**Large ribosomal subunit protein uL29 (rpmC), Bacteroides thetaiotaomicron**

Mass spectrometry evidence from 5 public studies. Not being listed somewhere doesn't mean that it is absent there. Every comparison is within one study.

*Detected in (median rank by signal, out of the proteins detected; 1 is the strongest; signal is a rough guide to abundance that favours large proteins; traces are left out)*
cultured cells — no. 250 of 1900 (4 studies, 49 to 510)
cultured cells (Bacteroides thetaiotaomicron with Agathobacter rectalis) — no. 350 of 2000 (1 study)

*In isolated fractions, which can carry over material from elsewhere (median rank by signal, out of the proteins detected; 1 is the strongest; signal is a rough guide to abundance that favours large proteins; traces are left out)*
cultured cells, membranes — no. 590 of 3200 (1 study)

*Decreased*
egg-white protein vs glucose as sole carbon source — Bacteroides thetaiotaomicron VPI-5482 cultures in minimal medium — 1.8x (n=3)
mucin vs glucose as sole carbon source — Bacteroides thetaiotaomicron VPI-5482 cultures in minimal medium — 1.5x (n=3)
soy protein vs glucose as sole carbon source — Bacteroides thetaiotaomicron VPI-5482 cultures in minimal medium — 1.6x (n=3)
ppGpp0 in rokA deletion vs rokA deletion alone — whole cells of Bacteroides thetaiotaomicron VPI-5482 — 1.9x (n=5)
rokA deletion in ppGpp0 background vs ppGpp0 alone — whole cells of Bacteroides thetaiotaomicron VPI-5482 — 3.1x (n=6)